**3-hydroxy-3-methylglutaryl-coenzyme A reductase (Hmgcr), Mus musculus**

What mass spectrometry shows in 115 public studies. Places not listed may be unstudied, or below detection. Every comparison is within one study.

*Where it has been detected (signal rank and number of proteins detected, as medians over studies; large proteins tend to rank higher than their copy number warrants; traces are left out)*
* fetal liver HSPCs — #960 of 3800 (1 study)
* colon epithelium (Mus musculus with Citrobacter rodentium) — #1600 of 6300 (1 study)
* neural stem cells — #2100 of 6000 (2 studies, 1300 to 2900)
* activated CD4+ T cells — #1900 of 4600 (2 studies, 1100 to 2700)
* colon epithelial cells — #2400 of 6800 (3 studies, 1800 to 2900)
* embryo head — #2600 of 7400 (1 study)
* J774A.1 cells — #2300 of 5900 (1 study)
* alveolar macrophages — #2000 of 4000 (1 study)
* activated B cells — #2800 of 7800 (2 studies, 2200 to 3500)
* somites — #2800 of 7500 (1 study)
* hepatocytes — #2800 of 7100 (2 studies, 1800 to 3800)
* spinal cord stem cell cultures — #2400 of 4900 (1 study)
* spinal cord neural stem cells — #2500 of 5400 (1 study)
* anterior presomitic mesoderm — #2900 of 7500 (1 study)
* NIH-3T3 cells — #2600 of 5700 (1 study)
* Neuro-2a cells — #3000 of 7200 (2 studies, 2700 to 3200)
* IMG microglial cells — #3200 of 8300 (1 study)
* cortical neurons (Mus musculus with West Nile virus) — #2500 of 4800 (1 study)
* Hepa 1-6 cells — #3200 of 7800 (1 study)
* posterior presomitic mesoderm — #3300 of 7400 (1 study)
* sciatic nerve — #3000 of 5800 (2 studies, 2800 to 3100)
* cortical neurons — #3000 of 6000 (5 studies, 1900 to 3500)
* liver — #3300 of 6800 (11 studies, middle half 2800 to 4100)
* embryonic stem cells — #3300 of 6800 (3 studies, 3200 to 5200)
* MutuDC cells — #3300 of 6400 (1 study)
* brain — #4100 of 9200 (2 studies, 1800 to 6300)
* pancreatic islets — #4000 of 8500 (2 studies, 2400 to 5500)
* small intestine epithelium — #3000 of 4900 (1 study)
* kidney tubules — #3300 of 5600 (1 study)
* head — #3500 of 5800 (1 study)
* pancreatic cancer organoids — #3300 of 5100 (1 study)
* neocortex — #3300 of 5100 (1 study)
* hippocampal neurons — #4200 of 8000 (1 study)
* CD8+ T cells — #4000 of 7000 (6 studies, 2400 to 4700)
* bone marrow-derived macrophages — #3800 of 6100 (3 studies, 2500 to 4300)
* macrophages — #3600 of 5500 (2 studies, 3600 to 3700)
* immortalized bone marrow-derived macrophages — #4000 of 6300 (1 study)
* small cell lung cancer cells — #3800 of 5700 (1 study)
* embryonic fibroblasts — #4300 of 6800 (6 studies, 1600 to 6000)
* NSC-34 cells — #4200 of 6300 (1 study)
* kidney — #5100 of 9400 (2 studies, 5000 to 5200)
* dorsal root ganglion — #4700 of 7900 (3 studies, 3100 to 5200)
* cardiac outflow tract — #4200 of 6200 (1 study)
* spleen — #4900 of 8300 (2 studies, 3700 to 6100)
* intestinal epithelial cells — #4700 of 7300 (1 study)
* MIN6 cells — #5000 of 8300 (1 study)
* CD4+ T cells — #4800 of 7500 (2 studies, 4100 to 5400)
* spermatogonia — #4700 of 7300 (1 study)
* Th2 cells — #4700 of 7200 (1 study)
* B16-F10 cells — #4900 of 7400 (1 study)
* intestine — #5400 of 8000 (1 study)
* cerebral cortex — #6000 of 8600 (1 study)
* primary neurons — #6300 of 9200 (1 study)

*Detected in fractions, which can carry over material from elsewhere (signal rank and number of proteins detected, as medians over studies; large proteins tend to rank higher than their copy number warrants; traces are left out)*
* bone marrow, membranes — #1400 of 8500 (1 study)
* small intestinal epithelial cells, membranes — #1600 of 6400 (1 study)

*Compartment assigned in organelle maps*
* endoplasmic reticulum and golgi apparatus — E14TG2a cells
* endoplasmic reticulum — cortical neurons

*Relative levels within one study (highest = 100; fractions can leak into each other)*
* liver 100, kidney 61, brain 38

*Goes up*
* primary B cells from mouse lymph nodes, activated in culture | LPS + IL-4 stimulation vs naive | quantified only in LPS + IL-4 (n=3)
* primary B cells from mouse lymph nodes | activated vs naive | quantified only in Activated control (n=3)
* CD19+ B cells sorted from lymph nodes of adult C57BL/6 mice | LPS and IL-4 (24 h) vs naive | quantified only in LPS + IL-4 (n=3)
* B cells purified from lymph nodes of adult C57BL/6 mice | anti-CD40 (40 h) vs naive | quantified only in CD40 (n=3)
* B cells purified from lymph nodes of adult C57BL/6 mice | anti-CD40 + IL-4 (40 h) vs naive | quantified only in CD40 + IL-4 (n=3)
* B cells purified from lymph nodes of adult C57BL/6 mice | anti-IgM (40 h) vs naive | quantified only in IgM (n=3)
* B cells purified from lymph nodes of adult C57BL/6 mice | anti-IgM + anti-CD40 (40 h) vs naive | quantified only in IgM + CD40 (n=3); this study has 2 more such comparisons
* membrane fraction of bone marrow cells from INR leukemic mice cultured ex vivo | methyl beta-cyclodextrin (6 h) vs vehicle | 1.7× (n=3)
* membrane fraction of bone marrow cells from INR leukemic mice cultured ex vivo | methyl beta-cyclodextrin (24 h) vs vehicle | 2× (n=3)
* C2C12 mouse myotubes | T-cadherin siRNA vs control siRNA | 1.5× (n=4)
* mouse C3H10T1/2 cells | Acly shRNA knockdown vs control | 5× (n=3)
* primary CD4+ T cells from mice transduced with an empty vector | CD3/CD28 activation for 24 h vs non-stimulated, empty vector | 4.9× (n=4)
* primary CD4+ T cells from mice transduced with an empty vector | CD3/CD28 activation for 48 h vs non-stimulated, empty vector | 8.2× (n=4)
* activated OT-1 CD8 T cells expanded in culture from mouse lymph nodes, fixed and sorted by cell cycle phase | late G1 (high phospho-Rb) vs G0/early G1 (low phospho-Rb) | 1.7× (n=3)
* CD8+ T cells from wild-type mice | CD3/CD28 stimulation for 48 h vs not stimulated, Foxk1 knockout | quantified only in KO 48 h (n=4)
* isolated colonic epithelial cells of mice | Citrobacter rodentium infection (14 days) vs uninfected, in Dhps floxed mice | 8.2× (n=4)
* EpCAM+ colonic epithelial cells sorted from distal colon of C57BL/6 mice | wild-type C. rodentium-attached cells (6 dpi) vs uninfected | 6.4× (n=3)
* EpCAM+ colonic epithelial cells sorted from distal colon of C57BL/6 mice | CRM12 C. rodentium-attached cells (6 dpi) vs uninfected | 3.4× (n=3)
* EpCAM+ colonic epithelial cells sorted from distal colon of C57BL/6 mice | C. rodentium-attached vs non-attached cells, wild-type infection at 6 dpi | 2.2× (n=3)
* in vitro activated cytotoxic T lymphocytes from mouse, maintained in IL-2 | Usp30 knockout vs wild type, both restimulated with anti-CD3 for 4.5 h | 1.8× (n=4)
* duodenum of adult MCPT5Cre x ST2f/f mast cell ST2 conditional knockout mice | Hpb infection (day 14) vs naive, in mast cell ST2 cKO mice | 4.2× (n=4)
* mouse embryonic stem cells (E14TG2a) differentiated towards epiblast-like cells | 6 h of epiblast-like cell induction vs untreated | 2.7× (n=4)
* mouse embryonic stem cells (E14TG2a) differentiated towards epiblast-like cells | 24 h of epiblast-like cell induction vs untreated | 3.6× (n=4)
* mouse embryonic stem cells (E14TG2a) differentiated towards epiblast-like cells | 48 h of epiblast-like cell induction vs untreated | 2× (n=4)
* mouse embryonic stem cells (E14TG2a) differentiated towards epiblast-like cells | 72 h of epiblast-like cell induction vs untreated | 1.8× (n=4)
* mouse embryonic stem cell-derived gastruloids | 48 h vs 0 h | 2.1× (n=3)
* mouse embryonic stem cell-derived gastruloids | 72 h vs 0 h | 2.9× (n=3)
* mouse embryonic stem cell-derived gastruloids | 120 h vs 0 h | 2.4× (n=3)
* mouse embryonic stem cell-derived gastruloids | 96 h vs 0 h | 2.5× (n=3)
* intestinal epithelial cells isolated from the colon of mice | wild-type Citrobacter rodentium infection vs uninfected | 2× (n=2)
* J774.2 mouse macrophage cells | Mycobacterium tuberculosis infection (MOI 5, 24 h) vs uninfected | 2.7× (n=3)
* kidney of male mice | ischemia-reperfusion injury vs sham, both on methionine-deprived diet | 2.3× (n=3)
* liver of mice | Coasy ASO vs control ASO, both on CDAHFD | 2.1× (n=6)
* liver of male C57BL/6 mice | CCl4 vs olive oil control | 1.9× (n=3)
* liver of aged male C57BL/6J mice | polypharmacy vs untreated control | 16× (n=8)
* cultured primary mouse mast cells | IL-4 and IL-33 vs untreated | 2.3× (n=4)
* cultured primary mouse mast cells | IgE, IL-4 and IL-33 vs untreated | 2.8× (n=4)
* mouse embryonic fibroblast (MEF) cells | osmotic stress (sucrose 450 mosm/L, 24 h) vs control medium, both mock transfected | 3× (n=5)
* mouse embryonic fibroblast (MEF) cells | osmotic stress (sucrose 450 mosm/L, 24 h) vs control medium, both Bpgm knockdown | 1.9× (n=5)
* MutuDC dendritic cell line from mouse | CpG vs mock | 2.7× (n=3)
* pancreatic islets of female mice | beta-cell Vps41 knockout vs floxed control | 3.6× (n=3)
* back skin of adult mice | imiquimod with vehicle gel vs vehicle gel only | 2.3× (n=6)
* sorted male germ cells from mouse testis | zygotene vs leptotene spermatocytes | 3.4× (n=3)
* sorted male germ cells from mouse testis | early diplotene vs late pachytene spermatocytes | 1.7× (n=3)
* splenic B cells from adult C57BL/6J mice | fluvastatin pre-treatment vs none, both LPS + IL-4 in normal medium | 3.1× (n=4)
* splenic B cells from adult C57BL/6J mice | fluvastatin pre-treatment vs none, both LPS + IL-4 in cholesterol-free medium | 1.7× (n=4)
* splenic B cells from adult C57BL/6J mice | cholesterol-free vs normal medium, both LPS + IL-4 | 2.4× (n=4)
* murine T cells | hypoxia vs normoxia, wild type | 1.9× (n=4)
* in vitro-expanded IL-17-producing γδ T cells from mouse lymph nodes | IL-1β and IL-23 (psoriatic) vs IL-7 alone (homeostatic) | 1.9× (n=12)

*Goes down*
* splenic B cells from Cd23-cre mice activated for 24 h on CD40L-expressing feeder cells with IL-4 | Eif4a1 knockout vs wild type | 3× (n=3)
* primary B cells from mouse lymph nodes | MYCi361 vs untreated, both activated | 2.1× (n=3)
* in vitro activated cytotoxic T lymphocytes from mouse, maintained in IL-2 | cycloheximide vs none, during 4.5 h anti-CD3 restimulation, wild type | 7× (n=4)
* in vitro activated cytotoxic T lymphocytes from mouse, maintained in IL-2 | cycloheximide vs none, during 4.5 h anti-CD3 restimulation, Usp30 knockout | 14× (n=4)
* mouse EPP2 pancreatic cancer cells with doxycycline-induced Cas9 | Elp3 knockout vs control, both with 50 nM rapamycin | quantified only in control rapamycin (n=5)
* immortalized adult-derived mouse microglial (IMG) cells | LPS (24 h) vs untreated, in wild type cells | 1.8× (n=3)
* immortalized adult-derived mouse microglial (IMG) cells | LPS (24 h) vs untreated, in Kdm5b knockout cells | 1.7× (n=3)
* mini-gut organoids grown from mouse Lgr5+ intestinal stem cells in Matrigel | differentiated enterocyte-like state (Wnt inhibition with IWP-2) vs crypt-like state (Wnt stimulation with CHIR99021) | 2.6× (n=3)
* mini-gut organoids grown in Matrigel from mouse Lgr5+ intestinal stem cells | differentiated (Wnt inhibition, IWP-2) vs crypt-like (Wnt stimulation, CHIR99021) | 2.7× (n=3)
* liver of mice | 2% cholesterol vs none, both Coasy ASO on CDAHFD | 8.2× (n=6)
* liver of male C57BL/6 mice | NPLC0393 vs no NPLC0393, both with CCl4 | 2× (n=3)
* liver of aged male C57BL/6J mice | deprescribed polypharmacy vs continued polypharmacy | 24× (n=8)
* liver of mice | high-fat diet vs normal chow diet | 2.6× (n=8)
* mouse macrophages in culture | Neisseria OMVs (50 µg/mL, 24 h) vs PBS | 2.8× (n=3)
* macrophages differentiated in culture from mouse Hoxb8 progenitors with M-CSF | LPS (100 ng/ml, 24 h) vs untrained | 2.8× (n=4)
* Wnk1 fl/- MLL-AF9 mouse leukaemia cells grown in culture | 4-hydroxytamoxifen-induced Wnk1 deletion vs ethanol | 1.4× (n=4)
* neural stem cells differentiated in culture from mouse E14 embryonic stem cells | Mettl9 knockout vs wild type | 2.2× (n=3)
* sciatic nerve of C57BL/6J mice | 14-week-old vs 4-week-old females | 4.1× (n=3)
* sciatic nerve of 4-week-old male mice | spared nerve injury vs sham surgery, 14 days after | 1.9× (n=6)
* back skin of adult mice | zileuton vs vehicle gel, both with imiquimod | 2× (n=6)
* back skin of adult mice | cligosiban vs vehicle gel, both with imiquimod | 2× (n=6)
* back skin of adult mice | anti-IL-17RA antibody vs vehicle gel, both with imiquimod | 2.2× (n=6)

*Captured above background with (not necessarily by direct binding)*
* anti-FLAG pull-downs from Eif4a2-knockout mouse embryonic stem cells | FLAG-Eif4a2 PTC pull-down vs empty FLAG vector | 4.2× (n=3)

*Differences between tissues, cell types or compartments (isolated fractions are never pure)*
* Mus musculus | kidney vs brain | 1.6× higher (n=2)
* Mus musculus | liver vs brain | 2.6× higher (n=2)

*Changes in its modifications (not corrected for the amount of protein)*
* S356 phosphorylation (Q01237): mouse Ba/F3 pro-B cells expressing JAK2 V617F | Ybx1 shRNA knockdown vs non-targeting shRNA | 1.6× higher (n=4)
* S384 phosphorylation (Q01237): cultured hippocampal neurons from mouse embryos (DIV21) | high KCl (56 mM, 5 min) vs low KCl (5.6 mM, 5 min) | 2× higher (n=4)